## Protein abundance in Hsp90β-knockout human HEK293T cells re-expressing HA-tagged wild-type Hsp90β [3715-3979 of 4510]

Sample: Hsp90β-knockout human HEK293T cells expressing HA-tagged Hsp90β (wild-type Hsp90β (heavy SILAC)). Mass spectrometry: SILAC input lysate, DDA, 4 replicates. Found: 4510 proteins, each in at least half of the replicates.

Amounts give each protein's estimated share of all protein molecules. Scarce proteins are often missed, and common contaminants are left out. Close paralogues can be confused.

Integrator complex subunit 3 (INTS3): 3 ppm; Protein tweety homolog 3 (TTYH3): 3 ppm; TRAF2 and NCK-interacting protein kinase (TNIK): 3 ppm; Pericentriolar material 1 protein (PCM1): 3 ppm; Conserved oligomeric Golgi complex subunit 5 (COG5): 3 ppm; NAD-dependent protein deacetylase sirtuin-3, mitochondrial (SIRT3): 3 ppm; Syntaxin-binding protein 4 (STXBP4): 3 ppm; Phosphatidylinositol 3-kinase catalytic subunit type 3 (PIK3C3): 3 ppm.
Melanoma-associated antigen D4 (MAGED4): 3 ppm; Thyroid receptor-interacting protein 11 (TRIP11): 3 ppm; ATP-dependent RNA helicase DDX24 (DDX24): 3 ppm; Huntingtin (HTT): 3 ppm; Calcium homeostasis endoplasmic reticulum protein (CHERP): 2.9 ppm; Endoplasmic reticulum metallopeptidase 1 (ERMP1): 2.9 ppm; Selenocysteine-specific elongation factor (EEFSEC): 2.9 ppm; Malonate--CoA ligase ACSF3, mitochondrial (ACSF3): 2.9 ppm.
Beclin-1 (BECN1): 2.9 ppm; RNA-binding protein Musashi homolog 1 (MSI1): 2.9 ppm; Trinucleotide repeat-containing gene 6B protein (TNRC6B): 2.9 ppm; Dual E2 ubiquitin-conjugating enzyme/E3 ubiquitin-protein ligase BIRC6 (BIRC6): 2.9 ppm; ATP-binding cassette sub-family B member 10, mitochondrial (ABCB10): 2.9 ppm; E3 ubiquitin-protein ligase RING1 (RING1): 2.9 ppm; Inositol polyphosphate 5-phosphatase OCRL (OCRL): 2.9 ppm; Caskin-2 (CASKIN2): 2.9 ppm.
Carnitine O-palmitoyltransferase 1, liver isoform (CPT1A): 2.9 ppm; DDB1- and CUL4-associated factor 1 (DCAF1): 2.9 ppm; Ubiquitin-associated domain-containing protein 2 (UBAC2): 2.9 ppm; Serine/threonine-protein kinase D1 (PRKD1): 2.8 ppm; Glutathione hydrolase 7 (GGT7): 2.8 ppm; DBH-like monooxygenase protein 1 (MOXD1): 2.8 ppm; Formin-binding protein 1-like (FNBP1L): 2.8 ppm, seen in 3 of 4; Tumor necrosis factor receptor superfamily member 6 (FAS): 2.8 ppm.
Myotubularin (MTM1): 2.8 ppm; N-acylglucosamine 2-epimerase (RENBP): 2.8 ppm, seen in 3 of 4; ADP-ribosylation factor-like protein 2 (ARL2): 2.8 ppm, seen in 3 of 4; U4/U6.U5 tri-snRNP-associated protein 1 (SART1): 2.8 ppm; Phosphatidylinositol-3,5-bisphosphate 3-phosphatase MTMR6 (MTMR6): 2.7 ppm; Striatin-interacting protein 1 (STRIP1): 2.7 ppm; Phosphofurin acidic cluster sorting protein 1 (PACS1): 2.7 ppm; Calmodulin-regulated spectrin-associated protein 1 (CAMSAP1): 2.7 ppm.
Cytosolic iron-sulfur assembly component 3 (CIAO3): 2.7 ppm; 3-oxoacyl-[acyl-carrier-protein] reductase (CBR4): 2.7 ppm, seen in 3 of 4; LanC-like protein 2 (LANCL2): 2.7 ppm; Beta-adrenergic receptor kinase 1 (GRK2): 2.7 ppm; Chromosome transmission fidelity protein 18 homolog (CHTF18): 2.7 ppm; RNA polymerase II-associated protein 1 (RPAP1): 2.7 ppm; SLAIN motif-containing protein 1 (SLAIN1): 2.7 ppm; Centrosomal protein of 44 kDa (CEP44): 2.7 ppm.
Quinone oxidoreductase PIG3 (TP53I3): 2.7 ppm, seen in 2 of 4; Rac GTPase-activating protein 1 (RACGAP1): 2.7 ppm; Apoptosis-stimulating of p53 protein 2 (TP53BP2): 2.7 ppm; Single-strand selective monofunctional uracil DNA glycosylase (SMUG1): 2.7 ppm; Mediator of RNA polymerase II transcription subunit 1 (MED1): 2.6 ppm; Unconventional prefoldin RPB5 interactor 1 (URI1): 2.6 ppm; Dynactin subunit 5 (DCTN5): 2.6 ppm, seen in 2 of 4; TBC1 domain family member 5 (TBC1D5): 2.6 ppm.
Histone acetyltransferase p300 (EP300): 2.6 ppm; Superkiller complex protein 3 (SKIC3): 2.6 ppm; Exportin-4 (XPO4): 2.6 ppm; Origin recognition complex subunit 4 (ORC4): 2.6 ppm; DNA-directed RNA polymerase III subunit RPC7 (POLR3G): 2.6 ppm; Signal transducer and activator of transcription 6 (STAT6): 2.6 ppm; Muskelin (MKLN1): 2.6 ppm; Neurogenic locus notch homolog protein 2 (NOTCH2): 2.6 ppm.
Suppressor of IKBKE 1 (SIKE1): 2.6 ppm; RISC-loading complex subunit TARBP2 (TARBP2): 2.6 ppm; Prolyl 3-hydroxylase 3 (P3H3): 2.6 ppm; UBAP1-MVB12-associated (UMA)-domain containing protein 1 (UMAD1): 2.6 ppm, seen in 2 of 4; Conserved oligomeric Golgi complex subunit 4 (COG4): 2.6 ppm; Anoctamin-6 (ANO6): 2.6 ppm; Nuclear envelope pore membrane protein POM 121C (POM121C/POM121B): 2.5 ppm; AP-2 complex subunit sigma (AP2S1): 2.5 ppm, seen in 2 of 4.
Ribosomal RNA-processing protein 8 (RRP8): 2.5 ppm; Protein phosphatase PTC7 homolog (PPTC7): 2.5 ppm; Partitioning defective 3 homolog (PARD3): 2.5 ppm; FHF complex subunit HOOK interacting protein 2A (FHIP2A): 2.5 ppm; NLR family member X1 (NLRX1): 2.5 ppm; TBC1 domain family member 9B (TBC1D9B): 2.5 ppm; Membrane-bound acylglycerophosphatidylinositol O-acyltransferase MBOAT7 (MBOAT7): 2.5 ppm; Phosphatidylinositol 4-kinase type 2-beta (PI4K2B): 2.5 ppm.
Merlin (NF2): 2.5 ppm; CAP-Gly domain-containing linker protein 1 (CLIP1): 2.5 ppm; Capping protein, Arp2/3 and myosin-I linker protein 2 (CARMIL2): 2.5 ppm; Sister chromatid cohesion protein DCC1 (DSCC1): 2.5 ppm; tRNA (32-2'-O)-methyltransferase regulator THADA (THADA): 2.5 ppm; Ankyrin-3 (ANK3): 2.5 ppm; Metal transporter CNNM3 (CNNM3): 2.5 ppm; THO complex subunit 5 (THOC5): 2.5 ppm.
Integrator complex subunit 9 (INTS9): 2.4 ppm; Breakpoint cluster region protein (BCR): 2.4 ppm; BAR/IMD domain-containing adapter protein 2-like 1 (BAIAP2L1): 2.4 ppm; Trimethyllysine dioxygenase, mitochondrial (TMLHE): 2.4 ppm; Coiled-coil domain-containing protein 102A (CCDC102A): 2.4 ppm, seen in 3 of 4; Phosphopantothenoylcysteine decarboxylase (PPCDC): 2.4 ppm; tRNA-dihydrouridine(47) synthase [NAD(P)(+)]-like (DUS3L): 2.4 ppm; Inositol hexakisphosphate and diphosphoinositol-pentakisphosphate kinase 2 (PPIP5K2): 2.4 ppm.
Ras-related protein Rab-3D (RAB3D): 2.4 ppm; Spastin (SPAST): 2.4 ppm; Transcription elongation factor A protein-like 8 (TCEAL8): 2.4 ppm; Serine/threonine-protein kinase MRCK beta (CDC42BPB): 2.4 ppm; DDB1- and CUL4-associated factor 6 (DCAF6): 2.4 ppm; Histone-lysine N-methyltransferase SMYD3 (SMYD3): 2.4 ppm; Beta-glucuronidase (GUSB): 2.4 ppm; Apoptotic chromatin condensation inducer in the nucleus (ACIN1): 2.4 ppm.
Protein OS-9 (OS9): 2.4 ppm; Amine oxidase [flavin-containing] A (MAOA): 2.4 ppm; FAD-dependent oxidoreductase domain-containing protein 1 (FOXRED1): 2.4 ppm; Activating transcription factor 7-interacting protein 1 (ATF7IP): 2.4 ppm; Tumor necrosis factor receptor type 1-associated DEATH domain protein (TRADD): 2.3 ppm; HAUS augmin-like complex subunit 1 (HAUS1): 2.3 ppm; Pre-B-cell leukemia transcription factor 1 (PBX1): 2.3 ppm, seen in 2 of 4; Coiled-coil and C2 domain-containing protein 1A (CC2D1A): 2.3 ppm.
Reticulon-1 (RTN1): 2.3 ppm; Conserved oligomeric Golgi complex subunit 1 (COG1): 2.3 ppm; Ensconsin (MAP7): 2.3 ppm; Protein strawberry notch homolog 1 (SBNO1): 2.3 ppm; Phosphatidylinositol 3,4,5-trisphosphate 5-phosphatase 2 (INPPL1): 2.3 ppm; Protein jagunal homolog 1 (JAGN1): 2.3 ppm, seen in 3 of 4; TBC1 domain family member 10A (TBC1D10A): 2.3 ppm; Integrin alpha-6 (ITGA6): 2.3 ppm.
Cleavage stimulation factor subunit 2 tau variant (CSTF2T): 2.3 ppm; Serine/threonine-protein kinase greatwall (MASTL): 2.3 ppm; Major facilitator superfamily domain-containing protein 10 (MFSD10): 2.3 ppm; Fidgetin-like protein 1 (FIGNL1): 2.3 ppm; Sortilin (SORT1): 2.3 ppm; Protein kinase C delta type (PRKCD): 2.3 ppm; Double-stranded RNA-specific adenosine deaminase (ADAR): 2.3 ppm; Multidrug resistance-associated protein 1 (ABCC1): 2.3 ppm.
E3 ubiquitin-protein ligase Itchy homolog (ITCH): 2.3 ppm; Mannosyl-oligosaccharide 1,2-alpha-mannosidase IA (MAN1A1): 2.3 ppm; Deoxyribonuclease TATDN3 (TATDN3): 2.2 ppm; Guided entry of tail-anchored proteins factor 1 (GET1): 2.2 ppm; Rho guanine nucleotide exchange factor 18 (ARHGEF18): 2.2 ppm; Lamin-B2 (LMNB2): 2.2 ppm; Zinc finger protein 281 (ZNF281): 2.2 ppm; Dysbindin (DTNBP1): 2.2 ppm.
Vacuolar protein sorting-associated protein 51 homolog (VPS51): 2.2 ppm; Intraflagellar transport protein 22 homolog (IFT22): 2.2 ppm; DNA mismatch repair protein Msh3 (MSH3): 2.2 ppm, seen in 3 of 4; HEAT repeat-containing protein 6 (HEATR6): 2.2 ppm; Maspardin (SPG21): 2.2 ppm; Myocyte-specific enhancer factor 2C (MEF2C): 2.2 ppm; Exonuclease 3'-5' domain-containing protein 2 (EXD2): 2.2 ppm; Acetyl-coenzyme A synthetase 2-like, mitochondrial (ACSS1): 2.2 ppm.
non-specific serine/threonine protein kinase (MAP4K4): 2.2 ppm; Nucleolar transcription factor 1 (UBTF): 2.2 ppm; Autophagy-related protein 16-1 (ATG16L1): 2.2 ppm; Mediator of RNA polymerase II transcription subunit 30 (MED30): 2.2 ppm; Lipid droplet-associated hydrolase (LDAH): 2.2 ppm; D-2-hydroxyglutarate dehydrogenase, mitochondrial (D2HGDH): 2.2 ppm; Forkhead box protein O3 (FOXO3): 2.2 ppm; AN1-type zinc finger protein 1 (ZFAND1): 2.2 ppm.
Activating signal cointegrator 1 (TRIP4): 2.2 ppm; G protein-regulated inducer of neurite outgrowth 1 (GPRIN1): 2.1 ppm; Polyisoprenoid diphosphate/phosphate phosphohydrolase PLPP6 (PLPP6): 2.1 ppm; RNA helicase aquarius (AQR): 2.1 ppm; Phosphatidylinositol-3-phosphate phosphatase MTMR1 (MTMR1): 2.1 ppm; Zinc finger CCCH domain-containing protein 7B (ZC3H7B): 2.1 ppm; Phosphatidylinositol-3,5-bisphosphate 3-phosphatase MTMR2 (MTMR2): 2.1 ppm; G2 and S phase-expressed protein 1 (GTSE1): 2.1 ppm.
BRCA1-A complex subunit RAP80 (UIMC1): 2.1 ppm; Metal transporter CNNM2 (CNNM2): 2.1 ppm; Maternal embryonic leucine zipper kinase (MELK): 2.1 ppm; Speckle targeted PIP5K1A-regulated poly(A) polymerase (TUT1): 2.1 ppm; Pre-mRNA-splicing factor 18 (PRPF18): 2.1 ppm; Collagen alpha-5(VI) chain (COL6A5): 2.1 ppm; eEF1A lysine and N-terminal methyltransferase (METTL13): 2.1 ppm; RNA-binding protein 33 (RBM33): 2.1 ppm.
Microtubule-actin cross-linking factor 1, isoforms 1/2/3/4/5 (MACF1): 2.1 ppm; Cytosolic 10-formyltetrahydrofolate dehydrogenase (ALDH1L1): 2.1 ppm; Serpin B9 (SERPINB9): 2.1 ppm; Serine/threonine-protein kinase A-Raf (ARAF): 2.1 ppm, seen in 3 of 4; Epidermal growth factor receptor kinase substrate 8 (EPS8): 2.1 ppm, seen in 3 of 4; Trafficking protein particle complex subunit 13 (TRAPPC13): 2.1 ppm; Katanin p80 WD40 repeat-containing subunit B1 (KATNB1): 2.1 ppm; Cyclin-Y (CCNY): 2.1 ppm.
Beta-1-syntrophin (SNTB1): 2.1 ppm; Nucleus accumbens-associated protein 1 (NACC1): 2.1 ppm; DnaJ homolog subfamily C member 5 (DNAJC5): 2.1 ppm, seen in 2 of 4; Protein FRA10AC1 (FRA10AC1): 2.1 ppm; DNA-directed RNA polymerase I subunit RPA1 (POLR1A): 2.1 ppm; mRNA (2'-O-methyladenosine-N(6)-)-methyltransferase (PCIF1): 2.1 ppm; Ran-binding protein 10 (RANBP10): 2.1 ppm; Tight junction-associated protein 1 (TJAP1): 2.1 ppm.
12S rRNA N(4)-cytidine methyltransferase METTL15 (METTL15): 2.1 ppm; Soluble lamin-associated protein of 75 kDa (FAM169A): 2.1 ppm; Ubiquitin carboxyl-terminal hydrolase 24 (USP24): 2.1 ppm; Liprin-beta-1 (PPFIBP1): 2.1 ppm; Melanoma inhibitory activity protein 2 (MIA2): 2 ppm; Lipopolysaccharide-responsive and beige-like anchor protein (LRBA): 2 ppm; pre-rRNA 2'-O-ribose RNA methyltransferase FTSJ3 (FTSJ3): 2 ppm; Nucleolar protein 14 (NOP14): 2 ppm.
Protein-associating with the carboxyl-terminal domain of ezrin (SCYL3): 2 ppm; Kelch-like protein 13 (KLHL13/KLHL9): 2 ppm; Calcium/calmodulin-dependent protein kinase type IV (CAMK4): 2 ppm; Coiled-coil domain-containing protein 117 (CCDC117): 2 ppm; Conserved oligomeric Golgi complex subunit 8 (COG8): 2 ppm, seen in 3 of 4; Syntaxin-16 (STX16): 2 ppm; RAF proto-oncogene serine/threonine-protein kinase (RAF1): 2 ppm; RNA cytidine acetyltransferase (NAT10): 2 ppm.
Ecotropic viral integration site 5 protein homolog (EVI5): 2 ppm; Serine palmitoyltransferase 2 (SPTLC2): 2 ppm; Nucleolar protein 56 (NOP56): 2 ppm; N-acetylgalactosamine kinase (GALK2): 2 ppm, seen in 3 of 4; Nuclear receptor coactivator 7 (NCOA7): 2 ppm; Huntingtin-interacting protein 1 (HIP1): 2 ppm; MKI67 FHA domain-interacting nucleolar phosphoprotein (NIFK): 2 ppm; Natural cytotoxicity triggering receptor 3 ligand 1 (NCR3LG1): 2 ppm.
Vacuolar protein sorting-associated protein 37A (VPS37A): 2 ppm, seen in 3 of 4; SLAIN motif-containing protein 2 (SLAIN2): 2 ppm; Glycylpeptide N-tetradecanoyltransferase 2 (NMT2): 2 ppm; Laminin subunit beta-1 (LAMB1): 1.9 ppm; TBC1 domain family member 24 (TBC1D24): 1.9 ppm; Solute carrier family 53 member 1 (XPR1): 1.9 ppm; Probable ATP-dependent RNA helicase DDX47 (DDX47): 1.9 ppm; Tyrosyl-DNA phosphodiesterase 2 (TDP2): 1.9 ppm, seen in 2 of 4.
Sphingosine-1-phosphate lyase 1 (SGPL1): 1.9 ppm; General transcription and DNA repair factor IIH helicase subunit XPD (ERCC2): 1.9 ppm; Pre-mRNA-splicing factor SYF1 (XAB2): 1.9 ppm; DNA/RNA-binding protein KIN17 (KIN): 1.9 ppm; Mediator of RNA polymerase II transcription subunit 23 (MED23): 1.9 ppm; Protein IWS1 homolog (IWS1): 1.9 ppm; Protein phosphatase 1 regulatory subunit 21 (PPP1R21): 1.9 ppm; Dimethyladenosine transferase 2, mitochondrial (TFB2M): 1.9 ppm.
Kinetochore-associated protein 1 (KNTC1): 1.9 ppm; SLIT-ROBO Rho GTPase-activating protein 2 (SRGAP2): 1.9 ppm; Selenoprotein H (SELENOH): 1.9 ppm; Solute carrier family 35 member E1 (SLC35E1): 1.9 ppm; Ran-binding protein 6 (RANBP6): 1.8 ppm; Rho guanine nucleotide exchange factor 1 (ARHGEF1): 1.8 ppm; RalA-binding protein 1 (RALBP1): 1.8 ppm; Trafficking protein particle complex subunit 6B (TRAPPC6B): 1.8 ppm.
Four and a half LIM domains protein 2 (FHL2): 1.8 ppm; Brefeldin A-inhibited guanine nucleotide-exchange protein 1 (ARFGEF1): 1.8 ppm; Putative ATP-dependent RNA helicase DHX57 (DHX57): 1.8 ppm; Hyccin (HYCC1): 1.8 ppm; TNF receptor-associated factor 6 (TRAF6): 1.8 ppm; General transcription factor 3C polypeptide 1 (GTF3C1): 1.8 ppm; Protein arginine N-methyltransferase 9 (PRMT9): 1.8 ppm; Sphingomyelin phosphodiesterase 4 (SMPD4): 1.8 ppm.
MAP/microtubule affinity-regulating kinase 3 (MARK3): 1.8 ppm; EH domain-containing protein 3 (EHD3): 1.8 ppm; Coilin (COIL): 1.8 ppm; U3 small nucleolar RNA-associated protein 14 homolog A (UTP14A/UTP14C): 1.8 ppm; 2-amino-3-ketobutyrate coenzyme A ligase, mitochondrial (GCAT): 1.8 ppm; tRNA (adenine(58)-N(1))-methyltransferase, mitochondrial (TRMT61B): 1.8 ppm, seen in 3 of 4; Zinc finger CCHC domain-containing protein 3 (ZCCHC3): 1.8 ppm; Bifunctional epoxide hydrolase 2 (EPHX2): 1.8 ppm.
Myeloid leukemia factor 1 (MLF1): 1.8 ppm; Headcase protein homolog (HECA): 1.8 ppm; Poly(A) RNA polymerase, mitochondrial (MTPAP): 1.7 ppm; POU domain, class 2, transcription factor 1 (POU2F1): 1.7 ppm, seen in 3 of 4; Phosphatidylinositol 5-phosphate 4-kinase type-2 beta (PIP4K2B): 1.7 ppm; Rho GTPase-activating protein 5 (ARHGAP5): 1.7 ppm; DNA-directed RNA polymerase III subunit RPC2 (POLR3B): 1.7 ppm; Calcium-transporting ATPase type 2C member 1 (ATP2C1): 1.7 ppm.
Nonsense-mediated mRNA decay factor SMG9 (SMG9): 1.7 ppm; Serine/threonine-protein phosphatase 6 regulatory ankyrin repeat subunit C (ANKRD52): 1.7 ppm; Mitochondrial tRNA-specific 2-thiouridylase 1 (TRMU): 1.7 ppm; Nuclear factor NF-kappa-B p105 subunit (NFKB1): 1.7 ppm; Vacuolar protein sorting-associated protein 26B (VPS26B): 1.7 ppm, seen in 2 of 4; Histone-lysine N-methyltransferase SETD1A (SETD1A): 1.7 ppm; Ribosome-releasing factor 2, mitochondrial (GFM2): 1.7 ppm; Glycerol-3-phosphate acyltransferase 4 (GPAT4): 1.7 ppm.
Myosin-14 (MYH14): 1.7 ppm.